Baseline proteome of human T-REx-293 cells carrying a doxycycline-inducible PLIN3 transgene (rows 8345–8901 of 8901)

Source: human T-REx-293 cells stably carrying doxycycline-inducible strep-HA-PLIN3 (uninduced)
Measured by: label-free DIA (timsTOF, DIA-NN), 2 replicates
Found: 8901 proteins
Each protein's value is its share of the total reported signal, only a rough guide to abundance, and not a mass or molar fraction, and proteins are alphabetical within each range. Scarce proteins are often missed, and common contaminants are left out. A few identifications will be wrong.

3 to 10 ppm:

| Gene name | Description |
| --- | --- |
| ABCD4 | Lysosomal cobalamin transporter ABCD4 |
| ABHD18 | Protein ABHD18 |
| ABHD4 | (Lyso)-N-acylphosphatidylethanolamine lipase |
| ABHD8 | Protein ABHD8 |
| ABLIM2 | Actin-binding LIM protein 2 |
| ACSL6 | Long-chain-fatty-acid--CoA ligase 6 |
| ACVR1 | Activin receptor type-1 |
| AGO4/AGO1 | Protein argonaute-4 |
| AIF1 | Allograft inflammatory factor 1 |
| AJUBA | LIM domain-containing protein ajuba |
| AKAP7 | A-kinase anchor protein 7 isoform gamma |
| ALDH1L2 | Mitochondrial 10-formyltetrahydrofolate dehydrogenase |
| ALDOB | Fructose-bisphosphate aldolase B |
| AMOTL2 | Angiomotin-like protein 2 |
| ANKRD39 | Ankyrin repeat domain-containing protein 39 |
| ANKS3 | Ankyrin repeat and SAM domain-containing protein 3 |
| ANTXR2 | Anthrax toxin receptor 2 |
| APOBEC3C | DNA dC->dU-editing enzyme APOBEC-3C |
| ARAP3 | Arf-GAP with Rho-GAP domain, ANK repeat and PH domain-containing protein 3 |
| ARHGEF17 | Rho guanine nucleotide exchange factor 17 |
| ARHGEF28 | Rho guanine nucleotide exchange factor 28 |
| ARHGEF40 | Rho guanine nucleotide exchange factor 40 |
| ASAP3 | Arf-GAP with SH3 domain, ANK repeat and PH domain-containing protein 3 |
| ASIC1 | Acid-sensing ion channel 1 |
| AUNIP | Aurora kinase A- and ninein-interacting protein |
| BARX2 | Homeobox protein BarH-like 2 |
| BCAR3 | Breast cancer anti-estrogen resistance protein 3 |
| BICRAL | BRD4-interacting chromatin-remodeling complex-associated protein-like |
| BMP6 | Bone morphogenetic protein 6 |
| BMPR2 | Bone morphogenetic protein receptor type-2 |
| BST2 | Bone marrow stromal antigen 2 |
| C16orf87 | UPF0547 protein C16orf87 |
| C19orf44 | Uncharacterized protein C19orf44 |
| C2CD3 | C2 domain-containing protein 3 |
| C4orf54 | Uncharacterized protein C4orf54 |
| C6orf136 | Uncharacterized protein C6orf136 |
| CACNB3/CACNB2 | Voltage-dependent L-type calcium channel subunit beta-3 |
| CAPN5 | Calpain-5 |
| CASP1 | Caspase-1 |
| CASP10 | Caspase-10 |
| CC2D2A | Coiled-coil and C2 domain-containing protein 2A |
| CCDC120 | Coiled-coil domain-containing protein 120 |
| CCDC32 | Coiled-coil domain-containing protein 32 |
| CCND2 | G1/S-specific cyclin-D2 |
| CDC25B | M-phase inducer phosphatase 2 |
| CDC42BPG | Serine/threonine-protein kinase MRCK gamma |
| CDC42EP2 | Cdc42 effector protein 2 |
| CDH1 | Cadherin-1 |
| CDK18 | Cyclin-dependent kinase 18 |
| CDKN1A | Cyclin-dependent kinase inhibitor 1 |
| CDKN1B | Cyclin-dependent kinase inhibitor 1B |
| CEP295 | Centrosomal protein of 295 kDa |
| CEP68 | Centrosomal protein of 68 kDa |
| CEP95 | Centrosomal protein of 95 kDa |
| CGREF1 | Cell growth regulator with EF hand domain protein 1 |
| CLSTN3 | Calsyntenin-3 |
| CLUAP1 | Clusterin-associated protein 1 |
| CNBP | CCHC-type zinc finger nucleic acid binding protein |
| COL4A1 | Collagen alpha-1(IV) chain |
| CREB3L2 | Cyclic AMP-responsive element-binding protein 3-like protein 2 |
| CRY1/CRY2 | Cryptochrome-1 |
| CSPG4 | Chondroitin sulfate proteoglycan 4 |
| CTSH | Pro-cathepsin H |
| CYB5D2 | Neuferricin |
| DALRD3 | DALR anticodon-binding domain-containing protein 3 |
| DDIT4 | DNA damage-inducible transcript 4 protein |
| DENND1B | DENN domain-containing protein 1B |
| DEPDC5 | GATOR1 complex protein DEPDC5 |
| DHDH | Trans-1,2-dihydrobenzene-1,2-diol dehydrogenase |
| DMRT3 | Doublesex- and mab-3-related transcription factor 3 |
| DNAL1 | Dynein axonemal light chain 1 |
| DNASE1L1 | Deoxyribonuclease-1-like 1 |
| DOCK8 | Dedicator of cytokinesis protein 8 |
| DPY19L4 | Probable C-mannosyltransferase DPY19L4 |
| DTX2 | Probable E3 ubiquitin-protein ligase DTX2 |
| DUSP16 | Dual specificity protein phosphatase 16 |
| DUSP9 | Dual specificity protein phosphatase 9 |
| DYNC1I1 | Cytoplasmic dynein 1 intermediate chain 1 |
| DYNLT2B | Dynein light chain Tctex-type protein 2B |
| E2F5 | Transcription factor E2F5 |
| E2F7 | Transcription factor E2F7 |
| E2F8 | Transcription factor E2F8 |
| E4F1 | Transcription factor E4F1 |
| EDEM1 | ER degradation-enhancing alpha-mannosidase-like protein 1 |
| EDEM2 | ER degradation-enhancing alpha-mannosidase-like protein 2 |
| EHD2 | EH domain-containing protein 2 |
| EIF4EBP1 | Eukaryotic translation initiation factor 4E-binding protein 1 |
| ELL3 | RNA polymerase II elongation factor ELL3 |
| ENKD1 | Enkurin domain-containing protein 1 |
| ENTPD5 | Nucleoside diphosphate phosphatase ENTPD5 |
| ETAA1 | Ewing's tumor-associated antigen 1 |
| EYA2 | Protein phosphatase EYA2 |
| FA2H | Fatty acid 2-hydroxylase |
| FAM114A1 | Protein NOXP20 |
| FAM219A | Protein FAM219A |
| FAM219B | Protein FAM219B |
| FAN1 | Fanconi-associated nuclease 1 |
| FASTK | Fas-activated serine/threonine kinase |
| FBXL14 | F-box/LRR-repeat protein 14 |
| FBXL15 | F-box/LRR-repeat protein 15 |
| FBXL17 | F-box/LRR-repeat protein 17 |
| FBXW7 | F-box/WD repeat-containing protein 7 |
| FERRY3 | Ferry endosomal RAB5 effector complex subunit 3 |
| FHOD3 | FH1/FH2 domain-containing protein 3 |
| FIZ1 | Flt3-interacting zinc finger protein 1 |
| FLRT3 | Leucine-rich repeat transmembrane protein FLRT3 |
| FNIP1 | Folliculin-interacting protein 1 |
| FOXE1 | Forkhead box protein E1 |
| FRAT2 | GSK-3-binding protein FRAT2 |
| FYB1 | FYN-binding protein 1 |
| FZD3 | Frizzled-3 |
| GAB2 | GRB2-associated-binding protein 2 |
| GALNT6 | Polypeptide N-acetylgalactosaminyltransferase 6 |
| GAS6 | Growth arrest-specific protein 6 |
| GDF15 | Growth/differentiation factor 15 |
| GMIP | GEM-interacting protein |
| GON7 | EKC/KEOPS complex subunit GON7 |
| GPATCH3 | G patch domain-containing protein 3 |
| GPRIN3 | G protein-regulated inducer of neurite outgrowth 3 |
| GREB1L | GREB1-like protein |
| GTF2A2 | Transcription initiation factor IIA subunit 2 |
| GUCY1A1 | Guanylate cyclase soluble subunit alpha-1 |
| GXYLT2 | Glucoside xylosyltransferase 2 |
| HACD1 | Very-long-chain (3R)-3-hydroxyacyl-CoA dehydratase 1 |
| HDAC5 | Histone deacetylase 5 |
| HEMGN | Hemogen |
| HIGD2A | HIG1 domain family member 2A, mitochondrial |
| HIVEP2 | Transcription factor HIVEP2 |
| HMGXB3 | HMG domain-containing protein 3 |
| HOMER3 | Homer protein homolog 3 |
| HPS1 | BLOC-3 complex member HPS1 |
| HROB | Homologous recombination OB-fold protein |
| IER2 | Immediate early response gene 2 protein |
| IFFO1 | Non-homologous end joining factor IFFO1 |
| IFFO2 | Intermediate filament family orphan 2 |
| IFIH1 | Interferon-induced helicase C domain-containing protein 1 |
| IFIT1 | Antiviral innate immune response effector IFIT1 |
| IL3RA | Interleukin-3 receptor subunit alpha |
| INAFM2 | Putative transmembrane protein INAFM2 |
| INIP | SOSS complex subunit C |
| INO80D | INO80 complex subunit D |
| INPP4B | Inositol polyphosphate 4-phosphatase type II |
| INTU | Protein inturned |
| IQSEC2 | IQ motif and SEC7 domain-containing protein 2 |
| ISG15 | Ubiquitin-like protein ISG15 |
| ITGB1BP1 | Integrin beta-1-binding protein 1 |
| ITPKA | Inositol-trisphosphate 3-kinase A |
| JADE2 | E3 ubiquitin-protein ligase Jade-2 |
| JMJD7 | Bifunctional peptidase and (3S)-lysyl hydroxylase JMJD7 |
| JRKL | Jerky protein homolog-like |
| KCNQ5 | Potassium voltage-gated channel subfamily KQT member 5 |
| KDELR1 | ER lumen protein-retaining receptor 1 |
| KLF3 | Krueppel-like factor 3 |
| KLF5 | Krueppel-like factor 5 |
| KLHDC3 | Kelch domain-containing protein 3 |
| KMT5C | Histone-lysine N-methyltransferase KMT5C |
| L1CAM | Neural cell adhesion molecule L1 |
| LAMA3 | Laminin subunit alpha-3 |
| LGR5 | Leucine-rich repeat-containing G-protein coupled receptor 5 |
| LIN52 | Protein lin-52 homolog |
| LOX | Protein-lysine 6-oxidase |
| LPIN3 | Phosphatidate phosphatase LPIN3 |
| LPL | Lipoprotein lipase |
| LRP10 | Low-density lipoprotein receptor-related protein 10 |
| LRP5 | Low-density lipoprotein receptor-related protein 5 |
| MAN1C1 | Mannosyl-oligosaccharide 1,2-alpha-mannosidase IC |
| MAPK6 | Mitogen-activated protein kinase 6 |
| MARK4 | MAP/microtubule affinity-regulating kinase 4 |
| MARVELD3 | MARVEL domain-containing protein 3 |
| MAT1A | S-adenosylmethionine synthase isoform type-1 |
| MCF2L | Guanine nucleotide exchange factor DBS |
| MCOLN1 | Mucolipin-1 |
| MCPH1 | Microcephalin |
| MELTF | Melanotransferrin |
| MEX3B | RNA-binding protein MEX3B |
| Mgu | Uroporphyrinogen-III synthase |
| MIB2 | E3 ubiquitin-protein ligase MIB2 |
| MICU3 | Calcium uptake protein 3, mitochondrial |
| MIPOL1 | Mirror-image polydactyly gene 1 protein |
| MISP | Mitotic interactor and substrate of PLK1 |
| MMAA | Methylmalonic aciduria type A protein, mitochondrial |
| MNT | Max-binding protein MNT |
| MSANTD2 | Myb/SANT-like DNA-binding domain-containing protein 2 |
| MTCL3 | Microtubule cross-linking factor 3 |
| MUC16 | Mucin-16 |
| MYPN | Myopalladin |
| MYPOP | Myb-related transcription factor, partner of profilin |
| NAIF1 | Nuclear apoptosis-inducing factor 1 |
| NAT9 | Alpha/beta-tubulin-N-acetyltransferase 9 |
| NBPF19/NBPF9/NBPF12 | NBPF family member NBPF19 |
| NDST2 | Bifunctional heparan sulfate N-deacetylase/N-sulfotransferase 2 |
| NEIL3 | Endonuclease 8-like 3 |
| NEK6 | Serine/threonine-protein kinase Nek6 |
| NEU3 | Sialidase-3 |
| NFIL3 | Nuclear factor interleukin-3-regulated protein |
| NKX2-5 | Homeobox protein Nkx-2.5 |
| NLGN4X/NLGN4Y/NLGN2 | Neuroligin-4, X-linked |
| NMU | Neuromedin-U |
| NOVA2 | RNA-binding protein Nova-2 |
| NPHP1 | Nephrocystin-1 |
| NPHP3 | Nephrocystin-3 |
| NPHP4 | Nephrocystin-4 |
| NPRL2 | GATOR1 complex protein NPRL2 |
| NSUN3 | tRNA (cytosine(34)-C(5))-methyltransferase, mitochondrial |
| NTAQ1 | Protein N-terminal glutamine amidohydrolase |
| NXT2 | NTF2-related export protein 2 |
| ODAD2 | Outer dynein arm-docking complex subunit 2 |
| OTUD1 | OTU domain-containing protein 1 |
| PBX3 | Pre-B-cell leukemia transcription factor 3 |
| PCDHGB5 | Protocadherin gamma-B5 |
| PCGF3 | Polycomb group RING finger protein 3 |
| PCSK9 | Proprotein convertase subtilisin/kexin type 9 |
| PDIK1L | Serine/threonine-protein kinase PDIK1L |
| PGAP6 | Post-GPI attachment to proteins factor 6 |
| PGM5 | Phosphoglucomutase-like protein 5 |
| PHF1 | PHD finger protein 1 |
| PHF19 | PHD finger protein 19 |
| PIGH | Phosphatidylinositol N-acetylglucosaminyltransferase subunit H |
| PIK3CD | Phosphatidylinositol 4,5-bisphosphate 3-kinase catalytic subunit delta isoform |
| PIM2 | Serine/threonine-protein kinase pim-2 |
| PITPNM1 | Membrane-associated phosphatidylinositol transfer protein 1 |
| PKD2 | Polycystin-2 |
| PLAG1 | Zinc finger protein PLAG1 |
| PLEKHA2 | Pleckstrin homology domain-containing family A member 2 |
| PLEKHA8 | Pleckstrin homology domain-containing family A member 8 |
| POC1A | POC1 centriolar protein homolog A |
| POLK | DNA polymerase kappa |
| POLM | DNA-directed DNA/RNA polymerase mu |
| PPP1R14A | Protein phosphatase 1 regulatory subunit 14A |
| PPP2R3A | Serine/threonine-protein phosphatase 2A regulatory subunit B'' subunit alpha |
| PPP2R5B | Serine/threonine-protein phosphatase 2A 56 kDa regulatory subunit beta isoform |
| PPRC1 | Peroxisome proliferator-activated receptor gamma coactivator-related protein 1 |
| PRAME | Melanoma antigen preferentially expressed in tumors |
| PRDM6 | Putative histone-lysine N-methyltransferase PRDM6 |
| PRIMPOL | DNA-directed primase/polymerase protein |
| PRKAG2 | 5'-AMP-activated protein kinase subunit gamma-2 |
| PRKCE | Protein kinase C epsilon type |
| PROM1 | Prominin-1 |
| PRR5 | Proline-rich protein 5 |
| PTPRC | Receptor-type tyrosine-protein phosphatase C |
| PUS10 | tRNA pseudouridine synthase Pus10 |
| RAB30 | Ras-related protein Rab-30 |
| RAB32 | Ras-related protein Rab-32 |
| RAB3IL1 | Guanine nucleotide exchange factor for Rab-3A |
| RAD54L | DNA repair and recombination protein RAD54-like |
| RADIL | Ras-associating and dilute domain-containing protein |
| RASEF | Ras and EF-hand domain-containing protein |
| RBP7 | Retinoid-binding protein 7 |
| RELL1 | RELT-like protein 1 |
| RENBP | N-acylglucosamine 2-epimerase |
| RETREG2 | Reticulophagy regulator 2 |
| RGPD1/RGPD2 | RANBP2-like and GRIP domain-containing protein 1 |
| RNF11 | RING finger protein 11 |
| RNF149 | E3 ubiquitin-protein ligase RNF149 |
| RNF168 | E3 ubiquitin-protein ligase RNF168 |
| RNF216 | E3 ubiquitin-protein ligase RNF216 |
| RPAIN | RPA-interacting protein |
| RPP25 | Ribonuclease P protein subunit p25 |
| RPS6KC1 | Ribosomal protein S6 kinase delta-1 |
| RTEL1 | Regulator of telomere elongation helicase 1 |
| RTN4R | Reticulon-4 receptor |
| S100A6 | Protein S100-A6 |
| SAMD4A | Protein Smaug homolog 1 |
| SCMH1 | Polycomb protein SCMH1 |
| SCOC | Short coiled-coil protein |
| SDHAF4 | Succinate dehydrogenase assembly factor 4, mitochondrial |
| SETD6 | N-lysine methyltransferase SETD6 |
| SGMS2 | Phosphatidylcholine:ceramide cholinephosphotransferase 2 |
| SH3BP5L | SH3 domain-binding protein 5-like |
| SHARPIN | Sharpin |
| SHROOM1 | Protein Shroom1 |
| SIX5 | Homeobox protein SIX5 |
| SKIL | Ski-like protein |
| SLC11A2 | Natural resistance-associated macrophage protein 2 |
| SLC25A37 | Mitoferrin-1 |
| SLC25A38 | Mitochondrial glycine transporter |
| SLC25A42 | Mitochondrial coenzyme A transporter SLC25A42 |
| SLC29A3 | Equilibrative nucleoside transporter 3 |
| SLC30A4 | Probable proton-coupled zinc antiporter SLC30A4 |
| SLC35F5 | Solute carrier family 35 member F5 |
| SLC39A3 | Zinc transporter ZIP3 |
| SLC52A2 | Solute carrier family 52, riboflavin transporter, member 2 |
| SLC9A7 | Sodium/hydrogen exchanger 7 |
| SLC9B2 | Sodium/hydrogen exchanger 9B2 |
| SNCG | Gamma-synuclein |
| SNRK | SNF-related serine/threonine-protein kinase |
| SNRNP35 | U11/U12 small nuclear ribonucleoprotein 35 kDa protein |
| SNTA1 | Alpha-1-syntrophin |
| SNX16 | Sorting nexin-16 |
| SNX33 | Sorting nexin-33 |
| SOX13 | Transcription factor SOX-13 |
| SPHK1 | Sphingosine kinase 1 |
| SPIDR | DNA repair-scaffolding protein |
| SPRING1 | SREBP regulating gene protein |
| SSBP2 | Single-stranded DNA-binding protein 2 |
| SSBP4 | Single-stranded DNA-binding protein 4 |
| SSH2 | Protein phosphatase Slingshot homolog 2 |
| STK16 | Serine/threonine-protein kinase 16 |
| STK40 | Serine/threonine-protein kinase 40 |
| STON1 | Stonin-1 |
| SULT1A3/SULT1A4 | Sulfotransferase 1A3 |
| SYNPO | Synaptopodin |
| TAF1A | TATA box-binding protein-associated factor RNA polymerase I subunit A |
| TANK | TRAF family member-associated NF-kappa-B activator |
| TBC1D30 | TBC1 domain family member 30 |
| TBC1D8B | TBC1 domain family member 8B |
| TBCK | TBC domain-containing protein kinase-like protein |
| TCAIM | T-cell activation inhibitor, mitochondrial |
| TCHP | Trichoplein keratin filament-binding protein |
| TEPSIN | AP-4 complex accessory subunit Tepsin |
| TET1 | Methylcytosine dioxygenase TET1 |
| TGFBR3 | Transforming growth factor beta receptor type 3 |
| THRA | Thyroid hormone receptor alpha |
| TIGD1 | Tigger transposable element-derived protein 1 |
| TLCD3A | TLC domain-containing protein 3A |
| TLE4 | Transducin-like enhancer protein 4 |
| TLNRD1 | Talin rod domain-containing protein 1 |
| TMCC1 | Transmembrane and coiled-coil domains protein 1 |
| TMEM120B | Transmembrane protein 120B |
| TMEM132A | Transmembrane protein 132A |
| TMEM178B | Transmembrane protein 178B |
| TMEM219 | Insulin-like growth factor-binding protein 3 receptor |
| TMTC4 | Protein O-mannosyl-transferase TMTC4 |
| TNFAIP1 | BTB/POZ domain-containing adapter for CUL3-mediated RhoA degradation protein 2 |
| TNFAIP2 | Tumor necrosis factor alpha-induced protein 2 |
| TPPP3 | Tubulin polymerization-promoting protein family member 3 |
| TPST1 | Protein-tyrosine sulfotransferase 1 |
| TPST2 | Protein-tyrosine sulfotransferase 2 |
| TRAK2 | Trafficking kinesin-binding protein 2 |
| TRAPPC6A | Trafficking protein particle complex subunit 6A |
| TREX1 | Three-prime repair exonuclease 1 |
| TRIM37 | E3 ubiquitin-protein ligase TRIM37 |
| TRIM44 | Tripartite motif-containing protein 44 |
| TRO | Trophinin |
| TRPM4 | Transient receptor potential cation channel subfamily M member 4 |
| TRPM7 | Transient receptor potential cation channel subfamily M member 7 |
| TSC22D3 | TSC22 domain family protein 3 |
| TSPAN10 | Tetraspanin-10 |
| TTC39B | Tetratricopeptide repeat protein 39B |
| UBA7 | Ubiquitin-like modifier-activating enzyme 7 |
| UBE2Q2 | Ubiquitin-conjugating enzyme E2 Q2 |
| UBXN2B | UBX domain-containing protein 2B |
| UQCC3 | Ubiquinol-cytochrome-c reductase complex assembly factor 3 |
| UQCRH | Cytochrome b-c1 complex subunit 6, mitochondrial |
| VANGL2 | Vang-like protein 2 |
| VCPKMT | Protein N-lysine methyltransferase METTL21D |
| VLDLR | Very low-density lipoprotein receptor |
| WDR17 | WD repeat-containing protein 17 |
| ZBTB24 | Zinc finger and BTB domain-containing protein 24 |
| ZBTB4 | Zinc finger and BTB domain-containing protein 4 |
| ZBTB5 | Zinc finger and BTB domain-containing protein 5 |
| ZC3H12A | Endoribonuclease ZC3H12A |
| ZCCHC12 | Zinc finger CCHC domain-containing protein 12 |
| ZDHHC8 | Palmitoyltransferase ZDHHC8 |
| ZFP37 | Zinc finger protein 37 homolog |
| ZHX3 | Zinc fingers and homeoboxes protein 3 |
| ZMIZ1 | Zinc finger MIZ domain-containing protein 1 |
| ZMYND19 | Zinc finger MYND domain-containing protein 19 |
| ZNF107 | Zinc finger protein 107 |
| ZNF174 | Zinc finger protein 174 |
| ZNF212 | Zinc finger protein 212 |
| ZNF280B | Zinc finger protein 280B |
| ZNF354A | Zinc finger protein 354A |
| ZNF365 | Protein ZNF365 |
| ZNF417/ZNF587 | Zinc finger protein 417 |
| ZNF544 | Zinc finger protein 544 |
| ZNF552 | Zinc finger protein 552 |
| ZNF566 | Zinc finger protein 566 |
| ZNF595 | Zinc finger protein 595 |
| ZNF84 | Zinc finger protein 84 |
| ZNF875 | Zinc finger protein 875 |
| ZSCAN12 | Zinc finger and SCAN domain-containing protein 12 |
| ZSCAN29 | Zinc finger and SCAN domain-containing protein 29 |
| ZXDB | Zinc finger X-linked protein ZXDB |

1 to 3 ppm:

| Gene name | Description |
| --- | --- |
| ABCC3 | ATP-binding cassette sub-family C member 3 |
| ADAMTS13 | A disintegrin and metalloproteinase with thrombospondin motifs 13 |
| ADSS1 | Adenylosuccinate synthetase isozyme 1 |
| AFF3 | AF4/FMR2 family member 3 |
| AFG1L | AFG1-like ATPase |
| AGMAT | Guanidino acid hydrolase, mitochondrial |
| AKAP5 | A-kinase anchor protein 5 |
| ARHGAP6 | Rho GTPase-activating protein 6 |
| ARHGEF35/ARHGEF5 | Rho guanine nucleotide exchange factor 35 |
| BAHCC1 | BAH and coiled-coil domain-containing protein 1 |
| BBS9 | Protein PTHB1 |
| BIN1 | Myc box-dependent-interacting protein 1 |
| BMP1 | Bone morphogenetic protein 1 |
| BORCS8 | BLOC-1-related complex subunit 8 |
| BTBD7 | BTB/POZ domain-containing protein 7 |
| C2CD2 | C2 domain-containing protein 2 |
| C2orf88 | Small membrane A-kinase anchor protein |
| CARD10 | Caspase recruitment domain-containing protein 10 |
| CARD6 | Caspase recruitment domain-containing protein 6 |
| CARD9 | Caspase recruitment domain-containing protein 9 |
| CASP9 | Caspase-9 |
| CDON | Cell adhesion molecule-related/down-regulated by oncogenes |
| CDYL2 | Chromodomain Y-like protein 2 |
| CFAP418 | Cilia- and flagella-associated protein 418 |
| CHCHD7 | Coiled-coil-helix-coiled-coil-helix domain-containing protein 7 |
| CHST7 | Carbohydrate sulfotransferase 7 |
| CLIC3 | Chloride intracellular channel protein 3 |
| CLMP | CXADR-like membrane protein |
| CNTLN | Centlein |
| COA4 | Cytochrome c oxidase assembly factor 4 homolog, mitochondrial |
| COL18A1 | Collagen alpha-1(XVIII) chain |
| COL9A1 | Collagen alpha-1(IX) chain |
| CPEB3 | Cytoplasmic polyadenylation element-binding protein 3 |
| CRACR2A | EF-hand calcium-binding domain-containing protein 4B |
| DBF4 | Protein DBF4 homolog A |
| DGKQ | Diacylglycerol kinase theta |
| DOK1 | Docking protein 1 |
| DPYD | Dihydropyrimidine dehydrogenase [NADP(+)] |
| DYNLT3 | Dynein light chain Tctex-type 3 |
| ERCC8 | DNA excision repair protein ERCC-8 |
| ESCO1 | N-acetyltransferase ESCO1 |
| FADS3 | Fatty acid desaturase 3 |
| FAM111A | Serine protease FAM111A |
| FAM161A | Protein FAM161A |
| FAM174A | Membrane protein FAM174A |
| FLNC | Filamin-C |
| FMNL1 | Formin-like protein 1 |
| FOXP2 | Forkhead box protein P2 |
| GABPB2 | GA-binding protein subunit beta-2 |
| GFI1B | Zinc finger protein Gfi-1b |
| GLI4 | Zinc finger protein GLI4 |
| GLMP | Glycosylated lysosomal membrane protein |
| GNG10 | Guanine nucleotide-binding protein G(I)/G(S)/G(O) subunit gamma-10 |
| GNG4 | Guanine nucleotide-binding protein G(I)/G(S)/G(O) subunit gamma-4 |
| GRAMD1B | Protein Aster-B |
| H1-1 | Histone H1.1 |
| HOXB4 | Homeobox protein Hox-B4 |
| HRC | Sarcoplasmic reticulum histidine-rich calcium-binding protein |
| HYKK | Hydroxylysine kinase |
| ICA1 | Islet cell autoantigen 1 |
| ICAM2 | Intercellular adhesion molecule 2 |
| ID1 | DNA-binding protein inhibitor ID-1 |
| IFITM3 | Interferon-induced transmembrane protein 3 |
| IGFBP2 | Insulin-like growth factor-binding protein 2 |
| IPP | Actin-binding protein IPP |
| KCTD20 | BTB/POZ domain-containing protein KCTD20 |
| KDM4C | Lysine-specific demethylase 4C |
| KLHL23 | Kelch-like protein 23 |
| KMT2E | Inactive histone-lysine N-methyltransferase 2E |
| KMT5B | Histone-lysine N-methyltransferase KMT5B |
| LRRC8B | Volume-regulated anion channel subunit LRRC8B |
| METTL25B | Methyltransferase-like protein 25B |
| MICALL2 | MICAL-like protein 2 |
| MTURN | Maturin |
| MYNN | Myoneurin |
| MYORG | Myogenesis-regulating glycosidase |
| NBDY | Negative regulator of P-body association |
| NEIL1 | Endonuclease 8-like 1 |
| NFATC2 | Nuclear factor of activated T-cells, cytoplasmic 2 |
| NHS | Actin remodeling regulator NHS |
| NKD2 | Protein naked cuticle homolog 2 |
| NOL3 | Nucleolar protein 3 |
| NOL4L | Nucleolar protein 4-like |
| OGDHL | 2-oxoglutarate dehydrogenase-like, mitochondrial |
| OGFOD2 | 2-oxoglutarate and iron-dependent oxygenase domain-containing protein 2 |
| OPHN1 | Oligophrenin-1 |
| PAIP2 | Polyadenylate-binding protein-interacting protein 2 |
| PCDH12 | Protocadherin-12 |
| PCDHGA9 | Protocadherin gamma-A9 |
| PCOLCE2 | Procollagen C-endopeptidase enhancer 2 |
| PDZD7 | PDZ domain-containing protein 7 |
| PDZRN3 | E3 ubiquitin-protein ligase PDZRN3 |
| PITX1 | Pituitary homeobox 1 |
| PKIB | cAMP-dependent protein kinase inhibitor beta |
| PLBD1 | Phospholipase B-like 1 |
| PLCD1 | 1-phosphatidylinositol 4,5-bisphosphate phosphodiesterase delta-1 |
| PLCL1 | Inactive phospholipase C-like protein 1 |
| PLXNB1 | Plexin-B1 |
| PMS2CL | Protein PMS2CL |
| PPP1R37 | Protein phosphatase 1 regulatory subunit 37 |
| PTPN18 | Tyrosine-protein phosphatase non-receptor type 18 |
| PTPRE | Receptor-type tyrosine-protein phosphatase epsilon |
| PYCARD | Apoptosis-associated speck-like protein containing a CARD |
| RAPGEF5 | Rap guanine nucleotide exchange factor 5 |
| RARA | Retinoic acid receptor alpha |
| RBKS | Ribokinase |
| RBM48 | RNA-binding protein 48 |
| RILP | Rab-interacting lysosomal protein |
| RNF130 | E3 ubiquitin-protein ligase RNF130 |
| RNFT2 | E3 ubiquitin-protein ligase RNFT2 |
| S100A14 | Protein S100-A14 |
| SEL1L3 | Protein sel-1 homolog 3 |
| SEMA6D | Semaphorin-6D |
| SH3BGRL2 | SH3 domain-binding glutamic acid-rich-like protein 2 |
| SIM1 | Single-minded homolog 1 |
| SLX4IP | Protein SLX4IP |
| SNAP91 | Clathrin coat assembly protein AP180 |
| SNAPC5 | snRNA-activating protein complex subunit 5 |
| SOX12 | Transcription factor SOX-12 |
| SOX5/SOX6 | Transcription factor SOX-5 |
| SP4 | Transcription factor Sp4 |
| SRGAP3 | SLIT-ROBO Rho GTPase-activating protein 3 |
| SSBP3 | Single-stranded DNA-binding protein 3 |
| SSH3 | Protein phosphatase Slingshot homolog 3 |
| STK36 | Serine/threonine-protein kinase 36 |
| STRADB | STE20-related kinase adapter protein beta |
| STYX | Serine/threonine/tyrosine-interacting protein |
| TAF11 | Transcription initiation factor TFIID subunit 11 |
| TAF4B | Transcription initiation factor TFIID subunit 4B |
| TBC1D14 | TBC1 domain family member 14 |
| TBC1D2 | TBC1 domain family member 2A |
| TCEA2 | Transcription elongation factor A protein 2 |
| TENT5A | Terminal nucleotidyltransferase 5A |
| TFDP2 | Transcription factor Dp-2 |
| TFEB | Transcription factor EB |
| THAP10 | THAP domain-containing protein 10 |
| THEMIS2 | Protein THEMIS2 |
| TIAM2 | Rho guanine nucleotide exchange factor TIAM2 |
| TIMM10B | Mitochondrial import inner membrane translocase subunit Tim10 B |
| TLR3 | Toll-like receptor 3 |
| TMC6 | Transmembrane channel-like protein 6 |
| TMCO4 | Transmembrane and coiled-coil domain-containing protein 4 |
| TNIP2 | TNFAIP3-interacting protein 2 |
| TRIAP1 | TP53-regulated inhibitor of apoptosis 1 |
| TSTD2 | Thiosulfate sulfurtransferase/rhodanese-like domain-containing protein 2 |
| UBE2L6 | Ubiquitin/ISG15-conjugating enzyme E2 L6 |
| UMAD1 | UBAP1-MVB12-associated (UMA)-domain containing protein 1 |
| WT1 | Wilms tumor protein |
| WWC1 | Protein KIBRA |
| ZBTB34 | Zinc finger and BTB domain-containing protein 34 |
| ZDHHC12 | Palmitoyltransferase ZDHHC12 |
| ZNF136 | Zinc finger protein 136 |
| ZNF142 | Zinc finger protein 142 |
| ZNF185 | Zinc finger protein 185 |
| ZNF263 | Zinc finger protein 263 |
| ZNF391 | Zinc finger protein 391 |
| ZNF407 | Zinc finger protein 407 |
| ZNF45 | Zinc finger protein 45 |
| ZNF529 | Zinc finger protein 529 |
| ZNF551 | Zinc finger protein 551 |
| ZNF620 | Zinc finger protein 620 |
| ZNF772 | Zinc finger protein 772 |
| ZNF91 | Zinc finger protein 91 |
| ZSCAN5A | Zinc finger and SCAN domain-containing protein 5A |
| ZSWIM9 | Uncharacterized protein ZSWIM9 |

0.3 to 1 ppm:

| Symbol | Description |
| --- | --- |
| ALDH1A1 | Aldehyde dehydrogenase 1A1 |
| ANKRA2 | Ankyrin repeat family A protein 2 |
| ARL4A | ADP-ribosylation factor-like protein 4A |
| CITED2 | Cbp/p300-interacting transactivator 2 |
| COL12A1 | Collagen alpha-1(XII) chain |
| DPY30 | Protein dpy-30 homolog |
| EZH1 | Histone-lysine N-methyltransferase EZH1 |
| FANCC | Fanconi anemia group C protein |
| GLUD2 | Glutamate dehydrogenase 2, mitochondrial |
| HTRA1 | Serine protease HTRA1 |
| ITGB8 | Integrin beta-8 |
| NECTIN3 | Nectin-3 |
| PITPNM3 | Membrane-associated phosphatidylinositol transfer protein 3 |
| PREX1 | Phosphatidylinositol 3,4,5-trisphosphate-dependent Rac exchanger 1 protein |
| PRSS23 | Serine protease 23 |
| SMOX | Spermine oxidase |
| TRMT12 | tRNA wybutosine-synthesizing protein 2 homolog |
| ZNF286B/ZNF286A | Putative zinc finger protein 286B |